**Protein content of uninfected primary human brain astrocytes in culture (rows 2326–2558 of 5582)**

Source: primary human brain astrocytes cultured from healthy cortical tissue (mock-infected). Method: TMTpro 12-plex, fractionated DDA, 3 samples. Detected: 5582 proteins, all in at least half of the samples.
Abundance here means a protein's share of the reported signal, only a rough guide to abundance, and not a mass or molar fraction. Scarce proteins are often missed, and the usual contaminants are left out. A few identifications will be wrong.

- GLA – Alpha-galactosidase A [P06280]	56 ppm
- BASP1 – Brain acid soluble protein 1 [P80723]	56 ppm
- EML1 – Echinoderm microtubule-associated protein-like 1 [O00423]	56 ppm
- PRORP – Mitochondrial ribonuclease P catalytic subunit [O15091]	56 ppm
- TRIP6 – Thyroid receptor-interacting protein 6 [Q15654]	55 ppm
- RRAGA – Ras-related GTP-binding protein A [Q7L523]	55 ppm
- MRPL38 – Large ribosomal subunit protein mL38 [Q96DV4]	55 ppm
- AKAP13 – A-kinase anchor protein 13 [Q12802]	55 ppm
- INTS3 – Integrator complex subunit 3 [Q68E01]	55 ppm
- WBP11 – WW domain-binding protein 11 [Q9Y2W2]	55 ppm
- SH3GLB2 – Endophilin-B2 [Q9NR46]	55 ppm
- EXT2 – Exostosin-2 [Q93063]	55 ppm
- FYN – Tyrosine-protein kinase Fyn [P06241]	55 ppm
- TRIM32 – E3 ubiquitin-protein ligase TRIM32 [Q13049]	55 ppm
- SNX12 – Sorting nexin-12 [Q9UMY4]	55 ppm
- ALG5 – Dolichyl-phosphate beta-glucosyltransferase [Q9Y673]	55 ppm
- STAT2 – Signal transducer and activator of transcription 2 [P52630]	55 ppm
- PPP3CA – Protein phosphatase 3 catalytic subunit alpha [Q08209]	55 ppm
- HECTD1 – E3 ubiquitin-protein ligase HECTD1 [Q9ULT8]	55 ppm
- DGLUCY – D-glutamate cyclase, mitochondrial [Q7Z3D6]	55 ppm
- CD46 – Membrane cofactor protein [P15529]	55 ppm
- MRPL40 – Large ribosomal subunit protein mL40 [Q9NQ50]	55 ppm
- AGFG1 – Arf-GAP domain and FG repeat-containing protein 1 [P52594]	54 ppm
- PAPSS2 – Bifunctional 3'-phosphoadenosine 5'-phosphosulfate synthase 2 [O95340]	54 ppm
- MIF – Macrophage migration inhibitory factor [P14174]	54 ppm
- PBRM1 – Protein polybromo-1 [Q86U86]	54 ppm
- DHTKD1 – 2-oxoadipate dehydrogenase complex component E1 [Q96HY7]	54 ppm
- CHMP1A – Charged multivesicular body protein 1a [Q9HD42]	54 ppm
- RRS1 – Ribosome biogenesis regulatory protein homolog [Q15050]	54 ppm
- RAB34 – Ras-related protein Rab-34 [Q9BZG1]	54 ppm
- STRN – Striatin [O43815]	54 ppm
- SF3B5 – Splicing factor 3B subunit 5 [Q9BWJ5]	54 ppm
- SLC33A1 – Acetyl-coenzyme A transporter 1 [O00400]	54 ppm
- PTTG1IP – Pituitary tumor-transforming gene 1 protein-interacting protein [P53801]	54 ppm
- SEC61G – Protein transport protein Sec61 subunit gamma [P60059]	54 ppm
- OPA3 – Optic atrophy 3 protein [Q9H6K4]	54 ppm
- MAP1LC3A – Microtubule-associated protein 1 light chain 3 alpha [Q9H492]	54 ppm
- SLC39A10 – Zinc transporter ZIP10 [Q9ULF5]	54 ppm
- RAP1GDS1 – Rap1 GTPase-GDP dissociation stimulator 1 [P52306]	54 ppm
- DHX36 – ATP-dependent DNA/RNA helicase DHX36 [Q9H2U1]	54 ppm
- PDLIM2 – PDZ and LIM domain protein 2 [Q96JY6]	54 ppm
- TMEM11 – Transmembrane protein 11, mitochondrial [P17152]	54 ppm
- VMP1 – Vacuole membrane protein 1 [Q96GC9]	54 ppm
- CDC16 – Cell division cycle protein 16 homolog [Q13042]	54 ppm
- PPP1R9B – Neurabin-2 [Q96SB3]	54 ppm
- DCTN3 – Dynactin subunit 3 [O75935]	54 ppm
- MTA1 – Metastasis-associated protein MTA1 [Q13330]	54 ppm
- PIGK – GPI-anchor transamidase [Q92643]	54 ppm
- TXNDC17 – Thioredoxin domain-containing protein 17 [Q9BRA2]	54 ppm
- XPNPEP3 – Xaa-Pro aminopeptidase 3 [Q9NQH7]	53 ppm
- RFLNA – Refilin-A [Q6ZTI6]	53 ppm
- ABCC4 – ATP-binding cassette sub-family C member 4 [O15439]	53 ppm
- CUL1 – Cullin-1 [Q13616]	53 ppm
- HEXIM1 – Protein HEXIM1 [O94992]	53 ppm
- DDB2 – DNA damage-binding protein 2 [Q92466]	53 ppm
- NEU1 – Sialidase-1 [Q99519]	53 ppm
- CLASP1 – CLIP-associating protein 1 [Q7Z460]	53 ppm
- XAB2 – Pre-mRNA-splicing factor SYF1 [Q9HCS7]	53 ppm
- SNRPC – U1 small nuclear ribonucleoprotein C [P09234]	53 ppm
- SLC27A1 – Long-chain fatty acid transport protein 1 [Q6PCB7]	53 ppm
- GDE1 – Glycerophosphodiester phosphodiesterase 1 [Q9NZC3]	53 ppm
- ROCK1 – Rho-associated protein kinase 1 [Q13464]	53 ppm
- SNX4 – Sorting nexin-4 [O95219]	53 ppm
- RAB8A – Ras-related protein Rab-8A [P61006]	53 ppm
- EGFR – Epidermal growth factor receptor [P00533]	53 ppm
- TMEM201 – Transmembrane protein 201 [Q5SNT2]	53 ppm
- LARS2 – Leucine--tRNA ligase, mitochondrial [Q15031]	53 ppm
- MAVS – Mitochondrial antiviral-signaling protein [Q7Z434]	53 ppm
- RAB4A – Ras-related protein Rab-4A [P20338]	53 ppm
- LSM2 – U6 snRNA-associated Sm-like protein LSm2 [Q9Y333]	53 ppm
- LIG3 – DNA ligase 3 [P49916]	53 ppm
- TMEM109 – Voltage-gated monoatomic cation channel TMEM109 [Q9BVC6]	53 ppm
- NFU1 – NFU1 iron-sulfur cluster scaffold homolog, mitochondrial [Q9UMS0]	53 ppm
- ATP5MF – ATP synthase F(0) complex subunit f, mitochondrial [P56134]	53 ppm
- DUT – Deoxyuridine 5'-triphosphate nucleotidohydrolase, mitochondrial [P33316]	53 ppm
- NDUFA11 – NADH dehydrogenase [ubiquinone] 1 alpha subcomplex subunit 11 [Q86Y39]	53 ppm
- SMARCA1 – SWI/SNF-related matrix-associated actin-dependent regulator of chromatin subfamily A member 1 [P28370]	53 ppm
- HIP1 – Huntingtin-interacting protein 1 [O00291]	53 ppm
- MFAP1 – Microfibrillar-associated protein 1 [P55081]	53 ppm
- FRYL – Protein furry homolog-like [O94915]	52 ppm
- SEMA3C – Semaphorin-3C [Q99985]	52 ppm
- BCAM – Basal cell adhesion molecule [P50895]	52 ppm
- USP47 – Ubiquitin carboxyl-terminal hydrolase 47 [Q96K76]	52 ppm
- PACSIN3 – Protein kinase C and casein kinase substrate in neurons protein 3 [Q9UKS6]	52 ppm
- NDUFAB1 – Acyl carrier protein, mitochondrial [O14561]	52 ppm
- PLSCR3 – Phospholipid scramblase 3 [Q9NRY6]	52 ppm
- DNMT1 – DNA (cytosine-5)-methyltransferase 1 [P26358]	52 ppm
- WDR3 – WD repeat-containing protein 3 [Q9UNX4]	52 ppm
- MOV10 – Helicase MOV-10 [Q9HCE1]	52 ppm
- GAS6 – Growth arrest-specific protein 6 [Q14393]	52 ppm
- EPN1 – Epsin-1 [Q9Y6I3]	52 ppm
- TOR1A – Torsin-1A [O14656]	52 ppm
- SIN3A – Paired amphipathic helix protein Sin3a [Q96ST3]	52 ppm
- MRPS31 – Small ribosomal subunit protein mS31 [Q92665]	52 ppm
- UNC45A – Protein unc-45 homolog A [Q9H3U1]	52 ppm
- MRPS33 – Small ribosomal subunit protein mS33 [Q9Y291]	52 ppm
- AFDN – Afadin [P55196]	52 ppm
- PDXDC1 – Pyridoxal-dependent decarboxylase domain-containing protein 1 [Q6P996]	52 ppm
- CLPTM1L – Lipid scramblase CLPTM1L [Q96KA5]	51 ppm
- EXOC8 – Exocyst complex component 8 [Q8IYI6]	51 ppm
- MAP1S – Microtubule-associated protein 1S [Q66K74]	51 ppm
- POLR2E – DNA-directed RNA polymerases I, II, and III subunit RPABC1 [P19388]	51 ppm
- RAB27A – Ras-related protein Rab-27A [P51159]	51 ppm
- RNF213 – E3 ubiquitin-protein ligase RNF213 [Q63HN8]	51 ppm
- FCGRT – IgG receptor FcRn large subunit p51 [P55899]	51 ppm
- CCDC90B – Coiled-coil domain-containing protein 90B, mitochondrial [Q9GZT6]	51 ppm
- ECHDC1 – Ethylmalonyl-CoA decarboxylase [Q9NTX5]	51 ppm
- CHPF2 – Chondroitin sulfate glucuronyltransferase [Q9P2E5]	51 ppm
- DHCR24 – Delta(24)-sterol reductase [Q15392]	51 ppm
- MRPL30 – Large ribosomal subunit protein uL30m [Q8TCC3]	51 ppm
- SMARCE1 – SWI/SNF-related matrix-associated actin-dependent regulator of chromatin subfamily E member 1 [Q969G3]	51 ppm
- TARS2 – Threonine--tRNA ligase, mitochondrial [Q9BW92]	51 ppm
- TUBB2B – Tubulin beta-2B chain [Q9BVA1]	51 ppm
- AKAP9 – A-kinase anchor protein 9 [Q99996]	51 ppm
- NDUFA2 – NADH dehydrogenase [ubiquinone] 1 alpha subcomplex subunit 2 [O43678]	51 ppm
- IAH1 – Isoamyl acetate-hydrolyzing esterase 1 homolog [Q2TAA2]	51 ppm
- RUFY1 – RUN and FYVE domain-containing protein 1 [Q96T51]	51 ppm
- ATRX – Transcriptional regulator ATRX [P46100]	51 ppm
- STUB1 – E3 ubiquitin-protein ligase CHIP [Q9UNE7]	51 ppm
- RMND5A – E3 ubiquitin-protein transferase RMND5A [Q9H871]	50 ppm
- NRBP1 – Nuclear receptor-binding protein [Q9UHY1]	50 ppm
- XRN1 – 5'-3' exoribonuclease 1 [Q8IZH2]	50 ppm
- ISOC2 – Isochorismatase domain-containing protein 2 [Q96AB3]	50 ppm
- SPNS1 – Protein spinster homolog 1 [Q9H2V7]	50 ppm
- VKORC1L1 – Vitamin K epoxide reductase complex subunit 1-like protein 1 [Q8N0U8]	50 ppm
- NUP88 – Nuclear pore complex protein Nup88 [Q99567]	50 ppm
- AHCYL1 – S-adenosylhomocysteine hydrolase-like protein 1 [O43865]	50 ppm
- HTATIP2 – Protein HTATIP2 [Q9BUP3]	50 ppm
- PPID – Peptidyl-prolyl cis-trans isomerase D [Q08752]	50 ppm
- ZC3H14 – Zinc finger CCCH domain-containing protein 14 [Q6PJT7]	50 ppm
- NCOA5 – Nuclear receptor coactivator 5 [Q9HCD5]	50 ppm
- STX16 – Syntaxin-16 [O14662]	50 ppm
- NUP50 – Nuclear pore complex protein Nup50 [Q9UKX7]	50 ppm
- CTBS – Di-N-acetylchitobiase [Q01459]	50 ppm
- GCC2 – GRIP and coiled-coil domain-containing protein 2 [Q8IWJ2]	50 ppm
- EMC2 – ER membrane protein complex subunit 2 [Q15006]	49 ppm
- LSM12 – Protein LSM12 [Q3MHD2]	49 ppm
- AIP – AH receptor-interacting protein [O00170]	49 ppm
- CLIP1 – CAP-Gly domain-containing linker protein 1 [P30622]	49 ppm
- VPS18 – Vacuolar protein sorting-associated protein 18 homolog [Q9P253]	49 ppm
- ME1 – NADP-dependent malic enzyme [P48163]	49 ppm
- MCTS1 – Malignant T-cell-amplified sequence 1 [Q9ULC4]	49 ppm
- CDK1 – Cyclin-dependent kinase 1 [P06493]	49 ppm
- EPS15 – Epidermal growth factor receptor substrate 15 [P42566]	49 ppm
- SLC39A14 – Metal cation symporter ZIP14 [Q15043]	49 ppm
- MYO18A – Unconventional myosin-XVIIIa [Q92614]	49 ppm
- EFEMP2 – EGF-containing fibulin-like extracellular matrix protein 2 [O95967]	49 ppm
- CHPF – Chondroitin sulfate synthase 2 [Q8IZ52]	49 ppm
- AQR – RNA helicase aquarius [O60306]	49 ppm
- STAM – Signal transducing adapter molecule 1 [Q92783]	49 ppm
- VTI1B – Vesicle transport through interaction with t-SNAREs homolog 1B [Q9UEU0]	49 ppm
- PPP1R8 – Nuclear inhibitor of protein phosphatase 1 [Q12972]	49 ppm
- GPT2 – Alanine aminotransferase 2 [Q8TD30]	49 ppm
- AP3M1 – AP-3 complex subunit mu-1 [Q9Y2T2]	49 ppm
- HSPA4L – Heat shock 70 kDa protein 4L [O95757]	49 ppm
- CCDC50 – Coiled-coil domain-containing protein 50 [Q8IVM0]	49 ppm
- AGPAT4 – 1-acyl-sn-glycerol-3-phosphate acyltransferase delta [Q9NRZ5]	49 ppm
- AHSA1 – Activator of 90 kDa heat shock protein ATPase homolog 1 [O95433]	49 ppm
- MRPS26 – Small ribosomal subunit protein mS26 [Q9BYN8]	49 ppm
- MPHOSPH10 – U3 small nucleolar ribonucleoprotein protein MPP10 [O00566]	49 ppm
- PEPD – Xaa-Pro dipeptidase [P12955]	48 ppm
- UQCC2 – Ubiquinol-cytochrome c reductase complex assembly factor 2 [Q9BRT2]	48 ppm
- RIC8A – Chaperone Ric-8A [Q9NPQ8]	48 ppm
- SUPV3L1 – ATP-dependent RNA helicase SUPV3L1, mitochondrial [Q8IYB8]	48 ppm
- MRPS30 – Large ribosomal subunit protein mL65 [Q9NP92]	48 ppm
- MTOR – Serine/threonine-protein kinase mTOR [P42345]	48 ppm
- NOL9 – Polynucleotide 5'-hydroxyl-kinase NOL9 [Q5SY16]	48 ppm
- STX18 – Syntaxin-18 [Q9P2W9]	48 ppm
- UBA52 – Ubiquitin-ribosomal protein eL40 fusion protein [P62987]	48 ppm
- CYP20A1 – Cytochrome P450 20A1 [Q6UW02]	48 ppm
- MRPS6 – Small ribosomal subunit protein bS6m [P82932]	48 ppm
- NUDCD1 – NudC domain-containing protein 1 [Q96RS6]	48 ppm
- GOLM2 – Protein GOLM2 [Q6P4E1]	48 ppm
- CHMP6 – Charged multivesicular body protein 6 [Q96FZ7]	48 ppm
- FLAD1 – FAD synthase [Q8NFF5]	48 ppm
- BOP1 – Ribosome biogenesis protein BOP1 [Q14137]	48 ppm
- TMEM230 – Transmembrane protein 230 [Q96A57]	48 ppm
- DAB2 – Disabled homolog 2 [P98082]	48 ppm
- RASA3 – Ras GTPase-activating protein 3 [Q14644]	48 ppm
- ATP6V1F – V-type proton ATPase subunit F [Q16864]	48 ppm
- SF3B6 – Splicing factor 3B subunit 6 [Q9Y3B4]	48 ppm
- PPIL4 – Peptidyl-prolyl cis-trans isomerase-like 4 [Q8WUA2]	47 ppm
- KIDINS220 – Kinase D-interacting substrate of 220 kDa [Q9ULH0]	47 ppm
- PACS1 – Phosphofurin acidic cluster sorting protein 1 [Q6VY07]	47 ppm
- WDR75 – WD repeat-containing protein 75 [Q8IWA0]	47 ppm
- NECAP2 – Adaptin ear-binding coat-associated protein 2 [Q9NVZ3]	47 ppm
- NELFCD – Negative elongation factor C/D [Q8IXH7]	47 ppm
- MAP4K4 – Mitogen-activated protein kinase kinase kinase kinase 4 [O95819]	47 ppm
- PPIG – Peptidyl-prolyl cis-trans isomerase G [Q13427]	47 ppm
- RTCA – RNA 3'-terminal phosphate cyclase [O00442]	47 ppm
- SEPTIN5 – Septin-5 [Q99719]	47 ppm
- MSMO1 – Methylsterol monooxygenase 1 [Q15800]	47 ppm
- RCL1 – RNA 3'-terminal phosphate cyclase-like protein [Q9Y2P8]	47 ppm
- KIRREL1 – Kin of IRRE-like protein 1 [Q96J84]	47 ppm
- IWS1 – Protein IWS1 homolog [Q96ST2]	47 ppm
- SKIC2 – Superkiller complex protein 2 [Q15477]	47 ppm
- GBP2 – Guanylate-binding protein 2 [P32456]	47 ppm
- SLC4A1AP – Kanadaptin [Q9BWU0]	47 ppm
- PTPRE – Receptor-type tyrosine-protein phosphatase epsilon [P23469]	47 ppm
- CZIB – CXXC motif containing zinc binding protein [Q9NWV4]	47 ppm
- NARS2 – Asparaginyl-tRNA synthetase [Q96I59]	47 ppm
- UBE2J1 – Ubiquitin-conjugating enzyme E2 J1 [Q9Y385]	47 ppm
- RAB29 – Ras-related protein Rab-7L1 [O14966]	47 ppm
- PLCD1 – 1-phosphatidylinositol 4,5-bisphosphate phosphodiesterase delta-1 [P51178]	47 ppm
- GPR107 – Protein GPR107 [Q5VW38]	47 ppm
- POGZ – Pogo transposable element with ZNF domain [Q7Z3K3]	47 ppm
- HEBP2 – Heme-binding protein 2 [Q9Y5Z4]	47 ppm
- EPM2AIP1 – EPM2A-interacting protein 1 [Q7L775]	46 ppm
- ANTXR1 – Anthrax toxin receptor 1 [Q9H6X2]	46 ppm
- CTPS1 – CTP synthase 1 [P17812]	46 ppm
- MT-CO1 – Cytochrome c oxidase subunit 1 [P00395]	46 ppm
- SPRYD7 – SPRY domain-containing protein 7 [Q5W111]	46 ppm
- MYO1E – Unconventional myosin-Ie [Q12965]	46 ppm
- VPS33A – Vacuolar protein sorting-associated protein 33A [Q96AX1]	46 ppm
- DTX3L – E3 ubiquitin-protein ligase DTX3L [Q8TDB6]	46 ppm
- MRPS18A – Large ribosomal subunit protein mL66 [Q9NVS2]	46 ppm
- RBPMS – RNA-binding protein with multiple splicing [Q93062]	46 ppm
- ADNP – Activity-dependent neuroprotector homeobox protein [Q9H2P0]	46 ppm
- GNB2 – Guanine nucleotide-binding protein G(I)/G(S)/G(T) subunit beta-2 [P62879]	46 ppm
- PADI2 – Protein-arginine deiminase type-2 [Q9Y2J8]	46 ppm
- CNTNAP1 – Contactin-associated protein 1 [P78357]	46 ppm
- PAM – Peptidyl-glycine alpha-amidating monooxygenase [P19021]	46 ppm
- RINT1 – RAD50-interacting protein 1 [Q6NUQ1]	46 ppm
- GNPAT – Dihydroxyacetone phosphate acyltransferase [O15228]	46 ppm
- CC2D1A – Coiled-coil and C2 domain-containing protein 1A [Q6P1N0]	46 ppm
- OSTF1 – Osteoclast-stimulating factor 1 [Q92882]	46 ppm
- ACTBL2 – Beta-actin-like protein 2 [Q562R1]	46 ppm
- SLC1A5 – Neutral amino acid transporter B(0) [Q15758]	46 ppm
- MGAT2 – Alpha-1,6-mannosyl-glycoprotein 2-beta-N-acetylglucosaminyltransferase [Q10469]	46 ppm
- MPDZ – Multiple PDZ domain protein [O75970]	46 ppm
- GDAP1 – Ganglioside-induced differentiation-associated protein 1 [Q8TB36]	46 ppm
- GIGYF2 – GRB10-interacting GYF protein 2 [Q6Y7W6]	45 ppm
- MKRN2 – E3 ubiquitin-protein ligase makorin-2 [Q9H000]	45 ppm